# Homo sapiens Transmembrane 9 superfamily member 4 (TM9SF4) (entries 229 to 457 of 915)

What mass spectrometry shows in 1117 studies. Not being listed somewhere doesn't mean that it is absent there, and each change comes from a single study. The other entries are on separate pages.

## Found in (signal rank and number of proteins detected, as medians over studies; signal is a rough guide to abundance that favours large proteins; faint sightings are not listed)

  hESC-derived organoids  rank 1900 of 7200 (1 study)
  endometrium  rank 1400 of 4000 (1 study)
  A673 cells  rank 1700 of 5900 (2 studies, 1400 to 2000)
  T24 cells  rank 1500 of 4400 (4 studies, 1200 to 2600)
  ES-2 cells  rank 1500 of 4800 (1 study)
  HLE-B3 cells  rank 1500 of 4600 (1 study)
  fibroblasts (Homo sapiens with human cytomegalovirus)  rank 1800 of 6600 (1 study)
  A-498 cells  rank 1600 of 5300 (2 studies, 1400 to 1800)
  MIA PaCa-2 cells  rank 1700 of 6100 (8 studies, middle half 1600 to 2100)
  vertebra  rank 1700 of 5700 (1 study)
  tonsil  rank 1600 of 5000 (1 study)
  induced neurons  rank 1700 of 5900 (5 studies, 1100 to 3200)
  cerebral organoids  rank 1600 of 5400 (7 studies, 1300 to 3900)
  iPSC-derived podocytes  rank 1300 of 3400 (1 study)
  ventricular zone  rank 1100 of 2600 (1 study)
  MV4-11 cells  rank 1800 of 6300 (6 studies, 1300 to 2900)
  Panc 10.05 cells  rank 1600 of 5500 (1 study)
  KM12L4a cells  rank 1700 of 5600 (1 study)
  lung adenocarcinoma cells  rank 1900 of 7100 (2 studies, 1700 to 2100)
  bone marrow mesenchymal stromal cells  rank 1600 of 4800 (2 studies, 1200 to 1900)
  pancreatic β-like cell spheroids  rank 1100 of 2400 (1 study)
  pluripotent stem cells  rank 1700 of 5600 (1 study)
  A549 cells (Homo sapiens with Influenza A virus)  rank 2100 of 8600 (3 studies, 1500 to 2500)
  pancreatic stellate cells  rank 1500 of 4200 (1 study)
  MCF10A cells  rank 1700 of 5600 (9 studies, middle half 1200 to 2000)
  lung microvascular endothelial cells  rank 1500 of 4600 (1 study)
  microglia  rank 1900 of 7200 (1 study)
  Merkel cell carcinoma xenograft tumor (Homo sapiens with Mus musculus)  rank 2300 of 11000 (1 study)
  pelvis  rank 1700 of 5400 (1 study)
  craniopharyngioma  rank 1400 of 3600 (1 study)
  LPS141 cells  rank 1800 of 6600 (1 study)
  OE19 cells  rank 1300 of 3200 (1 study)
  GAMG cells  rank 1900 of 7000 (2 studies, 1400 to 2300)
  THP-1 cells  rank 1600 of 5100 (15 studies, middle half 1300 to 1800)
  stem cell-derived cerebral organoids  rank 1700 of 5600 (1 study)
  NCI-H1650 cells  rank 1300 of 3300 (1 study)
  mature monocyte-derived dendritic cells (Homo sapiens with human herpesvirus 1)  rank 1400 of 3800 (1 study)
  liver spheroids  rank 1800 of 5900 (1 study)
  pluripotent stem cell-derived neurons  rank 1500 of 4100 (1 study)
  BPH1 cells  rank 910 of 1600 (1 study)
  mature monocyte-derived dendritic cells  rank 1400 of 3800 (1 study)
  gingival epithelial cells  rank 780 of 1100 (1 study)
  cancer-associated fibroblasts  rank 1900 of 6700 (2 studies, 1700 to 2000)
  ECRF24 cells  rank 1300 of 3300 (1 study)
  iPSC-derived neurons  rank 1900 of 6900 (5 studies, 1100 to 2300)
  LX-2 cells  rank 2000 of 7300 (2 studies, 1700 to 2300)
  PNT1A cells  rank 1700 of 5300 (1 study)
  ileum  rank 1400 of 3500 (1 study)
  BT12 cells  rank 1100 of 2400 (1 study)
  MDA-MB-231 cells  rank 1600 of 4700 (33 studies, middle half 1100 to 1800)
  acute myeloid leukemia cells  rank 1500 of 4300 (1 study)
  iPSC-derived midbrain progenitor cells  rank 1900 of 6700 (1 study)
  HFFF2 cells (Homo sapiens with Human betaherpesvirus 5)  rank 1900 of 6800 (1 study)
  fibroblasts (Homo sapiens with Murine respirovirus)  rank 2000 of 7300 (1 study)
  lymphoma cell lines  rank 2300 of 9100 (1 study)
  NUGC-4 cells  rank 1100 of 2300 (1 study)
  dermal fibroblasts  rank 1800 of 5700 (9 studies, middle half 1200 to 1900)
  skull  rank 1500 of 4200 (2 studies)
  H292 cells  rank 970 of 1700 (1 study)
  SK-N-BE(2) cells  rank 1900 of 6600 (2 studies, 1200 to 2700)
  HFF-1 cells  rank 1600 of 4700 (4 studies, 1400 to 2500)
  SNU-423 cells  rank 1900 of 6600 (1 study)
  CCRF-CEM cells  rank 1400 of 3600 (1 study)
  HAP1 cells  rank 2000 of 7100 (10 studies, middle half 1700 to 2700)
  cytotrophoblast progenitor cells  rank 1300 of 2900 (1 study)
  AML cells  rank 1800 of 5800 (4 studies, 920 to 3100)
  monocyte-derived mature dendritic cells (Homo sapiens with Human alphaherpesvirus 2)  rank 1500 of 3900 (1 study)
  jejunal enteroids  rank 2000 of 6700 (1 study)
  1321N1 cells  rank 2500 of 11000 (1 study)
  primary hepatocytes  rank 1800 of 5400 (2 studies, 1700 to 1800)
  SCaBER cells  rank 1800 of 5400 (1 study)
  hTERT RPE-1 cells  rank 2000 of 7100 (3 studies, 1300 to 3900)
  A549 cells (Homo sapiens with Severe acute respiratory syndrome coronavirus 2)  rank 1800 of 5500 (2 studies, 1400 to 2200)
  A549 cells (Homo sapiens with Simian adenovirus Y25 with Severe acute respiratory syndrome coronavirus 2)  rank 1900 of 6400 (1 study)
  Tig120 fibroblasts  rank 1400 of 3500 (1 study)
  LUHMES cells  rank 1700 of 4700 (2 studies, 1500 to 1800)
  BT-474 cells  rank 1900 of 5800 (4 studies, 1200 to 4200)
  A549 cells  rank 2000 of 6400 (25 studies, middle half 1700 to 2200)
  CD4+ T cells  rank 2200 of 7700 (2 studies, 1000 to 3300)
  HD-MB03 cells  rank 1600 of 4300 (2 studies, 1000 to 2200)
  olfactory mucosa  rank 1400 of 3300 (1 study)
  Hs 766T cells  rank 1300 of 2700 (1 study)
  WaGa cells (Homo sapiens with Merkel cell polyomavirus)  rank 1600 of 4200 (1 study)
  HL-60 cells  rank 1800 of 5500 (2 studies, 1600 to 2100)
  A549-ACE2 cells  rank 1900 of 6000 (2 studies, 1500 to 2300)
  WM239A cells  rank 2100 of 7200 (1 study)
  lung tumor  rank 1700 of 4700 (5 studies, 1100 to 2700)
  MCF-7 cells  rank 1700 of 4700 (29 studies, middle half 1300 to 2000)
  OECM-1 cells  rank 2000 of 6700 (1 study)
  SW480 and SW620 cells  rank 1500 of 3700 (1 study)
  B-ALL cells  rank 1100 of 1800 (1 study)
  podocytes  rank 1300 of 2700 (2 studies, 1100 to 1400)
  Ewing sarcoma cells  rank 2100 of 7300 (1 study)
  synovial membrane  rank 2100 of 7000 (1 study)
  HEK293 cells  rank 2000 of 6500 (38 studies, middle half 1500 to 2600)
  monocyte-derived mature dendritic cells  rank 1600 of 3900 (1 study)
  PC-3 and PC-3M cells  rank 1300 of 2600 (1 study)
  iPSC-derived macrophages  rank 1700 of 4500 (4 studies, 710 to 3300)
  HFFF-TERT fibroblasts (Homo sapiens with Human betaherpesvirus 5)  rank 2100 of 7000 (2 studies, 1500 to 2700)
  SKOV3-IP1 cells  rank 2000 of 6300 (1 study)
  SW620 cells  rank 2100 of 6800 (3 studies, 1400 to 2300)
  HFE145 cells  rank 1200 of 2400 (1 study)
  kidney tubular epithelial cells  rank 2400 of 9200 (1 study)
  cardiac fibroblasts  rank 1400 of 3200 (2 studies, 1300 to 1500)
  VM-Cub-1 cells  rank 1200 of 2400 (1 study)
  MOLM-13 cells  rank 2200 of 7600 (2 studies, 1600 to 2800)
  ovarian carcinoma  rank 1700 of 4400 (1 study)
  HCT116 cells  rank 1900 of 5700 (28 studies, middle half 1500 to 2200)
  aortic smooth muscle cells  rank 1800 of 5300 (1 study)
  lung  rank 1900 of 5300 (6 studies, 1100 to 3200)
  iPSC-derived neuronal cells  rank 2200 of 7600 (1 study)
  Huh7 cells (Homo sapiens with Zika virus)  rank 1100 of 1800 (1 study)
  Huh7 cells (Homo sapiens with Poliovirus)  rank 1100 of 1800 (1 study)
  pericytes  rank 2100 of 6500 (1 study)
  intestinal epithelial cell monolayers  rank 1900 of 5500 (1 study)
  small airway  rank 1300 of 2600 (1 study)
  WPMY-1 cells  rank 1400 of 3100 (1 study)
  SH-SY5Y cells  rank 2200 of 7500 (13 studies, middle half 2100 to 2500)
  neuroblastoma cells  rank 1600 of 3800 (1 study)
  T-REx-293 cells  rank 2200 of 7100 (2 studies, 2000 to 2300)
  LP-1 cells  rank 2300 of 8100 (1 study)
  Hs 578T cells  rank 1900 of 5600 (2 studies, 1800 to 2100)
  esophageal epithelium  rank 1300 of 2500 (1 study)
  H226 cells  rank 1500 of 3100 (1 study)
  H460 cells  rank 1800 of 4800 (2 studies, 1200 to 2400)
  nasal epithelium ALI culture (Homo sapiens with Severe acute respiratory syndrome coronavirus 2)  rank 1700 of 4300 (1 study)
  HPAC cells  rank 2100 of 6100 (1 study)
  OCI-Ly1 cells  rank 2300 of 7900 (1 study)
  AsPC-1 cells  rank 1900 of 5300 (2 studies, 1700 to 2200)
  trophectoderm stem cells  rank 1400 of 3000 (1 study)
  amnion  rank 1200 of 2100 (1 study)
  U251 cells  rank 2000 of 5400 (3 studies, 1900 to 2500)
  blood  rank 1500 of 3400 (1 study)
  WI-38 cells  rank 1300 of 2500 (1 study)
  monocyte-derived mature dendritic cells (Homo sapiens with Human alphaherpesvirus 1)  rank 1700 of 3900 (1 study)
  BE(2)-C cells  rank 2000 of 5400 (2 studies, 1900 to 2000)
  SK-OV-3 cells  rank 1800 of 4900 (2 studies, 1000 to 2700)
  pancreatic neuroendocrine neoplasm  rank 2200 of 7000 (1 study)
  nasal epithelium ALI culture  rank 1700 of 4300 (1 study)
  HK-2 cells  rank 1800 of 4600 (2 studies, 1100 to 2600)
  embryonic stem cells  rank 2300 of 7200 (5 studies, 1800 to 2900)
  HGEK-16 gingival keratinocytes  rank 1500 of 3100 (1 study)
  A549 cells (Homo sapiens with Human adenovirus C serotype 5)  rank 2000 of 5600 (1 study)
  exocrine pancreas parenchyma  rank 1300 of 2500 (1 study)
  iPSC-derived cardiac cells  rank 2200 of 6800 (1 study)
  Mast97 cells  rank 2500 of 8700 (1 study)
  D283 Med cells  rank 2600 of 9600 (1 study)
  neural progenitor cells  rank 2200 of 6500 (2 studies, 1600 to 2700)
  HT-1080 cells  rank 1900 of 5000 (5 studies, 1500 to 2600)
  U2OS cells  rank 2000 of 5400 (17 studies, middle half 1800 to 2200)
  colon  rank 1800 of 4400 (6 studies, 1300 to 3000)
  A549-ACE2 cells (Homo sapiens with Severe acute respiratory syndrome coronavirus 2)  rank 2100 of 6000 (2 studies, 1500 to 2700)
  DKFZ-BT40 cells  rank 2000 of 5600 (1 study)
  ABC-1 cells  rank 1600 of 3300 (1 study)
  foreskin fibroblasts  rank 1900 of 5100 (2 studies, 1600 to 2300)
  adrenal gland  rank 2200 of 6300 (3 studies, 1700 to 2600)
  C-28/I2 cells  rank 1700 of 3800 (1 study)
  meibomian gland carcinoma cells  rank 1700 of 3800 (1 study)
  bone marrow stromal stem cells  rank 1700 of 3700 (1 study)
  THP-1 macrophages  rank 1900 of 4900 (7 studies, 950 to 3800)
  HMC3 cells  rank 2500 of 8100 (2 studies, 1100 to 3800)
  cervical squamous cell carcinoma cells  rank 2200 of 6300 (1 study)
  bone marrow mesenchymal progenitor cells  rank 1600 of 3500 (1 study)
  MDA-MB-415 cells  rank 1700 of 4000 (1 study)
  MAST109 cells  rank 2600 of 8700 (1 study)
  LGG275 astrocytoma cells  rank 2000 of 5300 (1 study)
  skin fibroblasts  rank 1800 of 4400 (7 studies, 580 to 3900)
  NCI-H838 cells  rank 1500 of 3100 (1 study)
  143B cells  rank 1900 of 4500 (1 study)
  coronary artery endothelial cells  rank 1900 of 4800 (1 study)
  LS180 cells  rank 2900 of 11000 (1 study)
  patient-derived glioblastoma cells  rank 1800 of 4100 (1 study)
  medulloblastoma  rank 2400 of 7700 (2 studies, 2400 to 2500)
  pericytes (Homo sapiens with Human immunodeficiency virus 1 with Severe acute respiratory syndrome coronavirus 2)  rank 2200 of 6500 (1 study)
  olfactory neuroepithelial cells  rank 1500 of 2900 (1 study)
  NALM-6 cells  rank 2500 of 8100 (1 study)
  dermal lymphatic endothelial cells  rank 1900 of 4600 (1 study)
  hepatocyte spheroids  rank 1500 of 3100 (1 study)
  iPSC-derived myoblasts  rank 2100 of 5700 (1 study)
  HCT-15 cells  rank 2100 of 5900 (2 studies, 1400 to 2900)
  lymphoblastoid cells  rank 1700 of 3600 (2 studies, 1600 to 1800)
  OE33 cells  rank 1900 of 4600 (2 studies, 1600 to 2200)
  HepaRG cells  rank 1300 of 2300 (2 studies, 1200 to 1400)
  NCH82 cells  rank 1400 of 2600 (1 study)
  ovarian clear cell carcinoma cells  rank 2200 of 6100 (1 study)
  medulloblastoma tumor  rank 2500 of 8300 (1 study)
  OVCAR-8 cells  rank 2200 of 6300 (2 studies, 2000 to 2400)
  diffuse intrinsic pontine glioma cells  rank 1600 of 3300 (1 study)
  cortical plate  rank 1400 of 2600 (1 study)
  melanoma  rank 2400 of 7300 (3 studies, 1900 to 2700)
  liver  rank 2000 of 4900 (14 studies, middle half 1800 to 2400)
  A1847 cells  rank 1900 of 4400 (1 study)
  MOLT-4 cells  rank 2100 of 5600 (2 studies, 1700 to 2500)
  leukemic stem/progenitor cells  rank 2500 of 7800 (1 study)
  pericytes (Homo sapiens with Severe acute respiratory syndrome coronavirus 2)  rank 2300 of 6500 (1 study)
  HGEK-16 gingival keratinocytes (Homo sapiens with Aggregatibacter aphrophilus with Aggregatibacter actinomycetemcomitans)  rank 1600 of 3300 (1 study)
  HFFF2 cells  rank 2300 of 6700 (1 study)
  adipose-derived stem cells  rank 1600 of 3100 (1 study)
  KMS-34 cells  rank 1900 of 4700 (1 study)
  MEG-01 cells  rank 2400 of 7300 (2 studies, 1900 to 3000)
  kidney tubulointerstitium  rank 2400 of 6800 (1 study)
  Caki-2 cells  rank 1600 of 3300 (1 study)
  PSN1 cells  rank 2700 of 8900 (1 study)
  stratum corneum  rank 1700 of 3500 (1 study)
  CHLA-266 cells  rank 1500 of 2700 (1 study)
  temporal artery  rank 1900 of 4200 (1 study)
  K562 cells  rank 2300 of 6500 (18 studies, middle half 1800 to 3000)
  22Rv1 cells  rank 2200 of 6000 (5 studies, 1500 to 3400)
  pancreatic cancer cells  rank 2300 of 6300 (3 studies, 1400 to 3700)
  epithelium overlying fibroblastic foci  rank 1500 of 2500 (1 study)
  MKL-1 cells (Homo sapiens with Merkel cell polyomavirus)  rank 1800 of 3900 (1 study)
  kidney tubules  rank 2000 of 5000 (1 study)
  Kasumi-1 cells  rank 2100 of 5200 (2 studies, 1400 to 2800)
  intracellular in epithelial cells (Pseudomonas aeruginosa with Homo sapiens)  rank 1900 of 4200 (1 study)
  CD4+ CAR-T cells  rank 2100 of 5100 (1 study)
  HSC-6 cells  rank 1700 of 3200 (1 study)
  RERF-LC-KJ cells  rank 1700 of 3300 (1 study)
  keratinocytes  rank 1900 of 4100 (6 studies, 930 to 2400)
  HaCaT cells (Homo sapiens with Human alphaherpesvirus 1)  rank 2400 of 6600 (1 study)
  Caki-1 cells  rank 1700 of 3400 (1 study)
  NBL-S cells  rank 1800 of 3900 (1 study)
  trophoblast stem cells  rank 2100 of 5200 (2 studies, 1600 to 2600)
  neurons  rank 2200 of 5800 (1 study)
  IMR-32 cells  rank 1700 of 3200 (1 study)
  skeletal muscle fibers  rank 1400 of 2400 (1 study)
  iPSC-derived cardiomyocyte differentiation culture  rank 1900 of 4400 (1 study)
  mesenchymal stem cells  rank 2000 of 4800 (4 studies, 1000 to 3600)
  A549-hACE2 cells  rank 2400 of 6700 (1 study)
  cortical organoids  rank 2100 of 4900 (4 studies, 1700 to 2800)